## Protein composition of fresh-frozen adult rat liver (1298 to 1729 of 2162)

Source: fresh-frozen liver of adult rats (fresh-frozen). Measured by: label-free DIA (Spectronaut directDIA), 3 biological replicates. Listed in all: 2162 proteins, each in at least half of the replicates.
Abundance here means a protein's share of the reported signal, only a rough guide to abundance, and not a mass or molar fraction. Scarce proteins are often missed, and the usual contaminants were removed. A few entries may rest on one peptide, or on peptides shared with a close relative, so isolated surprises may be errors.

| Rank | Gene | Abundance (ppm) |
| --- | --- | --- |
| 1298 | Plpbp | 110 |
| 1299 | Rbbp4 | 110 |
| 1300 | Pgrmc2 | 110 |
| 1301 | Lonp2 | 110 |
| 1302 | Tpm4 | 110 |
| 1303 | Twf1 | 110 |
| 1304 | Pdlim5 | 110 |
| 1305 | Htra2 | 110 |
| 1306 | Hspa13 | 110 |
| 1307 | Epb41 | 110 |
| 1308 | Itih4 | 110 |
| 1309 | Sts | 110 |
| 1310 | Ckb | 110 |
| 1311 | Anpep | 110 |
| 1312 | Tmed2 | 110 |
| 1313 | Eif3a | 110 |
| 1314 | Sgta | 110 |
| 1315 | Picalm | 110 |
| 1316 | Cyp2b1/Cyp2b2 | 110 |
| 1317 | Vamp8 | 110 |
| 1318 | Gpx4 | 110 |
| 1319 | Ndufb4 | 110 |
| 1320 | Psmd3 | 110 |
| 1321 | Actn1 | 110 |
| 1322 | Ppp2r1b | 110 |
| 1323 | Gnb1 | 110 |
| 1324 | Fdft1 | 110 |
| 1325 | Snu13 | 110 |
| 1326 | Mars1 | 110 |
| 1327 | Arpc1b | 110 |
| 1328 | Sdf2l1 | 110 |
| 1329 | Pcna | 110 |
| 1330 | Sorbs2 | 110 |
| 1331 | Vapb | 110 |
| 1332 | Mug6 | 110 |
| 1333 | Clybl | 110 |
| 1334 | Arfgap2 | 110 |
| 1335 | Sub1 | 110 |
| 1336 | Ubqln1 | 110 |
| 1337 | LOC120098584 | 110 |
| 1338 | Aga | 110 |
| 1339 | Rbm39 | 110 |
| 1340 | Ccdc47 | 110 |
| 1341 | Iyd | 110 |
| 1342 | Rpl29 | 110 |
| 1343 | Eif2s3 | 110 |
| 1344 | Pm20d1 | 110 |
| 1345 | Acp6 | 110 |
| 1346 | Edf1 | 110 |
| 1347 | Rbm14 | 110 |
| 1348 | Sepsecs | 110 |
| 1349 | Prkar2a | 110 |
| 1350 | Rig1 | 110 |
| 1351 | Get3 | 110 |
| 1352 | Dhcr24 | 110 |
| 1353 | Snx1 | 110 |
| 1354 | Gldc | 110 |
| 1355 | Preb | 100 |
| 1356 | Hsdl2 | 100 |
| 1357 | Steap4 | 100 |
| 1358 | Sec24d | 100 |
| 1359 | Dad1 | 100 |
| 1360 | Dync1h1 | 100 |
| 1361 | Mrc1 | 100 |
| 1362 | Iars2 | 100 |
| 1363 | Ppm1a | 100 |
| 1364 | Tln2 | 100 |
| 1365 | Cmas | 100 |
| 1366 | Eif4e | 100 |
| 1367 | Acaca | 100 |
| 1368 | Ddi2 | 100 |
| 1369 | Stt3b | 100 |
| 1370 | Atp1a2 | 100 |
| 1371 | Kpna4 | 100 |
| 1372 | Czib | 100 |
| 1373 | Impa1 | 100 |
| 1374 | Hspg2 | 100 |
| 1375 | Pck2 | 100 |
| 1376 | Hnrnpa0 | 100 |
| 1377 | Eif3g | 100 |
| 1378 | Psmd7 | 100 |
| 1379 | Tmed4 | 100 |
| 1380 | Gnas | 100 |
| 1381 | Serpinh1 | 100 |
| 1382 | Chmp3 | 100 |
| 1383 | Cpt1a | 100 |
| 1384 | Poldip2 | 100 |
| 1385 | Raly | 100 |
| 1386 | Ddx6 | 100 |
| 1387 | G3bp2 | 100 |
| 1388 | Acot7 | 100 |
| 1389 | Timm50 | 100 |
| 1390 | Cacybp | 100 |
| 1391 | Cbr1 | 100 |
| 1392 | Pycr3 | 100 |
| 1393 | Actc1 | 100 |
| 1394 | Serpinf2 | 100 |
| 1395 | Pabpc4 | 100 |
| 1396 | Prps1 | 100 |
| 1397 | Tm9sf4 | 100 |
| 1398 | Myl12b | 100 |
| 1399 | Ufd1 | 100 |
| 1400 | Vtn | 99 |
| 1401 | Pfdn6 | 99 |
| 1402 | Cops3 | 99 |
| 1403 | Set | 99 |
| 1404 | Opa1 | 99 |
| 1405 | Fam162a | 99 |
| 1406 | Ttgn1 | 99 |
| 1407 | Psmd8 | 98 |
| 1408 | Sult2a6 | 98 |
| 1409 | Gapvd1 | 98 |
| 1410 | Arl1 | 98 |
| 1411 | Serpina3n | 98 |
| 1412 | Atp11c | 98 |
| 1413 | Elob-ps4 | 98 |
| 1414 | Plin3 | 98 |
| 1415 | Ilk | 98 |
| 1416 | Pabpn1 | 98 |
| 1417 | H4f3 | 98 |
| 1418 | Apool | 97 |
| 1419 | Pacsin2 | 97 |
| 1420 | Ube2i | 97 |
| 1421 | Sel1l | 97 |
| 1422 | Pitpnb | 97 |
| 1423 | Septin2 | 97 |
| 1424 | Nme1 | 97 |
| 1425 | RT1-Aw2 | 96 |
| 1426 | Ifi47 | 96 |
| 1427 | Eif5b | 96 |
| 1428 | Adrm1 | 96 |
| 1429 | Anxa4 | 96 |
| 1430 | Parva | 96 |
| 1431 | Nat1 | 96 |
| 1432 | Tmem126a | 96 |
| 1433 | Atp6v1e1 | 95 |
| 1434 | Ewsr1 | 95 |
| 1435 | Plgrkt | 95 |
| 1436 | Aspa | 95 |
| 1437 | Tpd52l2 | 95 |
| 1438 | Dnajc11 | 95 |
| 1439 | Pcyox1 | 95 |
| 1440 | Micos13 | 95 |
| 1441 | Septin6 | 95 |
| 1442 | Coasy | 95 |
| 1443 | Gsta5 | 94 |
| 1444 | Sec11a | 94 |
| 1445 | Arl6ip5 | 94 |
| 1446 | ENSRNOG00000062500 | 94 |
| 1447 | Pmpca | 94 |
| 1448 | Cars1 | 94 |
| 1449 | Gpd2 | 94 |
| 1450 | Itih2 | 94 |
| 1451 | Cops4 | 94 |
| 1452 | Cgn | 93 |
| 1453 | Stim1 | 93 |
| 1454 | Srp54 | 93 |
| 1455 | Lzic | 93 |
| 1456 | Akr1c3l1 | 93 |
| 1457 | Ube2k | 93 |
| 1458 | Egfr | 92 |
| 1459 | Lrp1 | 92 |
| 1460 | Trappc3 | 92 |
| 1461 | Ppp2cb | 92 |
| 1462 | Sephs1 | 92 |
| 1463 | Col1a2 | 92 |
| 1464 | Anxa7 | 92 |
| 1465 | Mtx2 | 92 |
| 1466 | Clint1 | 91 |
| 1467 | Capns1 | 91 |
| 1468 | Pdxdc1 | 91 |
| 1469 | Ddx4 | 91 |
| 1470 | Pfkl | 91 |
| 1471 | Gorasp2 | 90 |
| 1472 | Lars1 | 90 |
| 1473 | Dynll2 | 90 |
| 1474 | Abcc2 | 90 |
| 1475 | Agt | 90 |
| 1476 | Clk2 | 90 |
| 1477 | Cast | 90 |
| 1478 | Psmd6 | 89 |
| 1479 | Lum | 89 |
| 1480 | Hsph1 | 89 |
| 1481 | Mapk1 | 89 |
| 1482 | Slc10a1 | 89 |
| 1483 | Adh4 | 89 |
| 1484 | Api5 | 89 |
| 1485 | Eif2s3y | 89 |
| 1486 | Snrpd1 | 89 |
| 1487 | Sfxn1 | 89 |
| 1488 | Inhca | 89 |
| 1489 | Mycbp | 89 |
| 1490 | Ppm1b | 89 |
| 1491 | Enpep | 89 |
| 1492 | Thnsl2 | 89 |
| 1493 | Tpd52 | 89 |
| 1494 | Tapbp | 89 |
| 1495 | Anxa2 | 88 |
| 1496 | Dao | 88 |
| 1497 | Matr3 | 88 |
| 1498 | Sec24c | 88 |
| 1499 | Bola2l2 | 88 |
| 1500 | Ddx17 | 88 |
| 1501 | Cdc37 | 87 |
| 1502 | Hnrnpul2 | 87 |
| 1503 | Nat8 | 87 |
| 1504 | Lrrc40 | 87 |
| 1505 | C9 | 87 |
| 1506 | Coro1c | 87 |
| 1507 | Nolc1 | 87 |
| 1508 | Txnrd2 | 86 |
| 1509 | Ctnna2 | 86 |
| 1510 | Idh3g | 86 |
| 1511 | Rangap1 | 86 |
| 1512 | Enpp3 | 86 |
| 1513 | Purb | 86 |
| 1514 | Asrgl1 | 86 |
| 1515 | Clu | 86 |
| 1516 | Tbl2 | 86 |
| 1517 | Mesd | 85 |
| 1518 | Bgn | 85 |
| 1519 | Hmox2 | 85 |
| 1520 | Septin9 | 85 |
| 1521 | Ggact | 85 |
| 1522 | Lcat | 85 |
| 1523 | Pir | 85 |
| 1524 | Npepps | 84 |
| 1525 | Lin7a | 84 |
| 1526 | Rnpep | 84 |
| 1527 | Ube2m | 84 |
| 1528 | Acsl4 | 84 |
| 1529 | Fxn | 84 |
| 1530 | Fis1 | 84 |
| 1531 | Cops8 | 84 |
| 1532 | Septin11 | 83 |
| 1533 | Vps29 | 83 |
| 1534 | Cd2ap | 83 |
| 1535 | Pdcd6 | 83 |
| 1536 | Prrc1 | 83 |
| 1537 | Tm9sf2 | 83 |
| 1538 | Rab10 | 83 |
| 1539 | Eif3e | 83 |
| 1540 | Actr1a | 83 |
| 1541 | Pipox | 83 |
| 1542 | Cd1d | 83 |
| 1543 | Arl8b | 83 |
| 1544 | Stat1 | 82 |
| 1545 | Acsm3 | 82 |
| 1546 | Akr1e2 | 82 |
| 1547 | Hm13 | 82 |
| 1548 | Ctnnb1 | 82 |
| 1549 | Bpnt1 | 82 |
| 1550 | Ncln | 82 |
| 1551 | Safb | 82 |
| 1552 | Ywhaq | 82 |
| 1553 | Fads2 | 82 |
| 1554 | Ap1m1 | 82 |
| 1555 | Gsn | 82 |
| 1556 | Dnm1l | 82 |
| 1557 | Map2k2 | 82 |
| 1558 | Fam120a | 82 |
| 1559 | Rmdn1 | 81 |
| 1560 | Ssb | 81 |
| 1561 | Xpnpep1 | 81 |
| 1562 | Gsta6 | 81 |
| 1563 | Dbnl | 81 |
| 1564 | Gdi1 | 81 |
| 1565 | Gps1 | 81 |
| 1566 | Lgals5 | 81 |
| 1567 | Ppp1ca | 81 |
| 1568 | Pgm3 | 81 |
| 1569 | Afg3l2 | 81 |
| 1570 | Gmps | 81 |
| 1571 | Dsp | 81 |
| 1572 | Cd81 | 80 |
| 1573 | Lipa | 80 |
| 1574 | Apoo | 80 |
| 1575 | U2af1 | 80 |
| 1576 | Gda | 80 |
| 1577 | Mapre1 | 80 |
| 1578 | Pcmt1 | 80 |
| 1579 | Mgll | 80 |
| 1580 | Iscu | 79 |
| 1581 | Ctsz | 79 |
| 1582 | Lamtor5 | 79 |
| 1583 | Anxa1 | 79 |
| 1584 | Prelp | 79 |
| 1585 | Isca2 | 79 |
| 1586 | Ruvbl2 | 79 |
| 1587 | Sptb | 79 |
| 1588 | Trim25 | 79 |
| 1589 | Lamtor1 | 79 |
| 1590 | Rab14 | 79 |
| 1591 | Sh3bgrl3 | 79 |
| 1592 | Srpra | 79 |
| 1593 | Qars1 | 79 |
| 1594 | Gfm1 | 78 |
| 1595 | Hmgb2 | 78 |
| 1596 | Ruvbl1 | 78 |
| 1597 | Scpep1 | 78 |
| 1598 | Coq3 | 78 |
| 1599 | Scrn2 | 77 |
| 1600 | Banf1 | 77 |
| 1601 | Tm9sf3 | 77 |
| 1602 | Nmt1 | 77 |
| 1603 | Erh | 77 |
| 1604 | Hmgn5 | 77 |
| 1605 | Psmb8 | 77 |
| 1606 | St6gal1 | 77 |
| 1607 | Gns | 77 |
| 1608 | Abca8a | 76 |
| 1609 | Vkorc1 | 76 |
| 1610 | Acin1 | 76 |
| 1611 | Snrpa1 | 76 |
| 1612 | Gnai2 | 76 |
| 1613 | Col18a1 | 76 |
| 1614 | L3hypdh | 76 |
| 1615 | Timm9 | 76 |
| 1616 | Sf3b2 | 76 |
| 1617 | Coq7 | 75 |
| 1618 | Mvk | 75 |
| 1619 | Capn2 | 75 |
| 1620 | Cnbp | 75 |
| 1621 | Col14a1 | 75 |
| 1622 | Fubp1 | 75 |
| 1623 | B0BNC9 | 75 |
| 1624 | Chid1 | 75 |
| 1625 | Tagln | 75 |
| 1626 | Col4a2 | 75 |
| 1627 | Cyp4f4 | 75 |
| 1628 | Epn1 | 75 |
| 1629 | Zmpste24 | 75 |
| 1630 | Rab5c | 75 |
| 1631 | Gcn1 | 74 |
| 1632 | Creld2 | 74 |
| 1633 | Galt | 74 |
| 1634 | Aimp2 | 74 |
| 1635 | Ptpmt1 | 74 |
| 1636 | Lgals3 | 74 |
| 1637 | Icam1 | 74 |
| 1638 | Nop56 | 73 |
| 1639 | Coa3 | 73 |
| 1640 | Dync1i2 | 73 |
| 1641 | Hp1bp3 | 73 |
| 1642 | Nudt5 | 73 |
| 1643 | Tubb4a | 73 |
| 1644 | Cpne5 | 72 |
| 1645 | Cyp2t1 | 72 |
| 1646 | Sf3b3 | 72 |
| 1647 | Csnk2a1 | 72 |
| 1648 | Pam16 | 72 |
| 1649 | Ppp1cb | 72 |
| 1650 | Lgmn | 72 |
| 1651 | Kif13b | 72 |
| 1652 | Scarb2 | 72 |
| 1653 | Rcc1 | 72 |
| 1654 | Mcu | 72 |
| 1655 | Pura | 72 |
| 1656 | Septin7 | 72 |
| 1657 | Snrpa | 71 |
| 1658 | Nubp2 | 71 |
| 1659 | Rer1 | 71 |
| 1660 | Lyrm4 | 71 |
| 1661 | Erap1 | 71 |
| 1662 | Serpinf1 | 71 |
| 1663 | Pafah1b2 | 71 |
| 1664 | Cpsf6 | 71 |
| 1665 | Ergic1 | 71 |
| 1666 | Sil1 | 71 |
| 1667 | Akr1c1 | 70 |
| 1668 | Arpp19 | 70 |
| 1669 | Mavs | 70 |
| 1670 | Arf5 | 70 |
| 1671 | Cyp3a23-3a1 | 70 |
| 1672 | Copg1 | 70 |
| 1673 | Uqcr10 | 70 |
| 1674 | Pals2 | 70 |
| 1675 | Eny2 | 70 |
| 1676 | Emc2 | 69 |
| 1677 | Myo1d | 69 |
| 1678 | Tjp1 | 69 |
| 1679 | Iba57 | 69 |
| 1680 | Prpsap2 | 69 |
| 1681 | Uba5 | 69 |
| 1682 | Akr1b1 | 69 |
| 1683 | Upf1 | 69 |
| 1684 | Ensa | 69 |
| 1685 | Sae1 | 69 |
| 1686 | Serping1 | 69 |
| 1687 | Snrnp70 | 69 |
| 1688 | Pitpna | 68 |
| 1689 | Ap1g1 | 68 |
| 1690 | Ttc38 | 68 |
| 1691 | Sdsl | 68 |
| 1692 | Sf3a3 | 68 |
| 1693 | Cul4a | 68 |
| 1694 | Cdh2 | 68 |
| 1695 | Ap2s1 | 67 |
| 1696 | Tsn | 67 |
| 1697 | Pdcd5 | 67 |
| 1698 | Gys2 | 67 |
| 1699 | Uchl3 | 67 |
| 1700 | Tmt1a | 67 |
| 1701 | Septin3 | 66 |
| 1702 | Slc16a1 | 66 |
| 1703 | Ptpa | 66 |
| 1704 | Atp6v1g1 | 66 |
| 1705 | Scfd1 | 66 |
| 1706 | Gmppa | 66 |
| 1707 | Efhd2 | 66 |
| 1708 | Bola1 | 66 |
| 1709 | Ktn1 | 65 |
| 1710 | Pex14 | 65 |
| 1711 | Flii | 65 |
| 1712 | Isoc2 | 65 |
| 1713 | Gmfb | 65 |
| 1714 | Sfxn3 | 65 |
| 1715 | Qki | 64 |
| 1716 | Atp6v0d1 | 64 |
| 1717 | Mia2 | 64 |
| 1718 | Adsl | 64 |
| 1719 | Dhx15 | 64 |
| 1720 | Fuca1 | 64 |
| 1721 | Glyr1 | 64 |
| 1722 | Ca14 | 64 |
| 1723 | Timm10 | 64 |
| 1724 | Ehd4 | 64 |
| 1725 | Thop1 | 64 |
| 1726 | Csnk2b | 64 |
| 1727 | Naga | 64 |
| 1728 | Glb1 | 63 |
| 1729 | Cyp2d5 | 63 |